# Homo sapiens ZDHHC12 (Palmitoyltransferase ZDHHC12)

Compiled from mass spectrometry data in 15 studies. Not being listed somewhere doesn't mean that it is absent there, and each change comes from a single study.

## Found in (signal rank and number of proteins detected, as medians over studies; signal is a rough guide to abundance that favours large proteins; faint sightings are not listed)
NCI-H660 cells: #2500 of 9500 (1 study)
LNCaP cells: #3900 of 8800 (1 study)
Huh7 cells: #4300 of 7400 (1 study)
CD4+ T cells: #4900 of 7700 (1 study)
A549 cells: #4800 of 7500 (1 study)
PC-3 cells: #6100 of 9000 (1 study)

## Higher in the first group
human HL-60 acute myeloid leukemia cells; venetoclax-azacitidine resistant subline vs parental: 2x (n=4)
human Huh7 hepatoma cells; 10 mM FAC with copper vs untreated: 1.6x (n=4)
human MDA-MB-231 breast cancer cells; PLXNB2 siRNA knockdown vs control siRNA, both as clusters: 2.3x (n=3)
human SU-DHL-6 diffuse large B cell lymphoma cells; EZH2 inhibitor vs DMSO: 3x (n=4)
human SU-DHL-6 diffuse large B cell lymphoma cells; DOT1L inhibitor plus EZH2 inhibitor vs DMSO: 3.3x (n=4)
human naive pluripotent stem cells differentiated in 2D culture toward trophectoderm; 2% DMSO vs N2B27 medium without DMSO: 1.6x

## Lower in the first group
human HCT116 cells with auxin-inducible degron-tagged UPF1; auxin-induced UPF1 depletion (24 h) vs DMSO: 2.5x (n=4)
NP-40-insoluble fraction of human IMR90 lung fibroblasts; replicative senescent vs proliferative: 1.9x (n=4)
NP-40-insoluble fraction of human IMR90 lung fibroblasts; replicative senescent vs proliferative, both ATP-supplemented: 1.6x (n=4)
NP-40-soluble fraction of human IMR90 lung fibroblasts; replicative senescent vs proliferative, both ATP-supplemented: 1.8x (n=4)
proliferative early-passage human IMR90 lung fibroblasts; DMAG-17 (3 days) vs untreated: 1.6x (n=3)
proliferative early-passage human IMR90 lung fibroblasts; serum starvation (0.01% FBS, 1 day) vs complete medium: 3.7x (n=3)
human iPSC-derived cells carrying doxycycline-inducible NGN2, cultured feeder-free; day 7 of neuronal induction vs undifferentiated iPSCs: quantified only in iPSC (n=3)
human iPSC-derived cells carrying doxycycline-inducible NGN2, cultured feeder-free; day 14 of neuronal induction vs undifferentiated iPSCs: quantified only in iPSC (n=3)
human induced pluripotent stem cells 201B7 vs human dermal fibroblasts HDF1388 in culture; iPSC 201B7 vs parental dermal fibroblasts: 1.7x (n=3)
human JMSU1 bladder cancer cells; erdafitinib-resistant vs parental: 1.7x (n=3)
human OCI-Ly18 diffuse large B cell lymphoma cells; DOT1L inhibitor plus EZH2 inhibitor vs DMSO: 1.6x (n=4)
human PC3 cells; compound T (48 h) vs DMSO: 1.5x (n=3)
human UM-Chor1 chordoma cells expressing Cas9; TBXT-inhibiting DARPin D4 vs control DARPin E3_5, both with non-targeting sgRNA: 4.4x (n=3)
human UM-Chor1 chordoma cells expressing Cas9; TBXT-inhibiting DARPin D4 vs control DARPin E3_5, both with IGFBP3 knockout: 2.8x (n=3)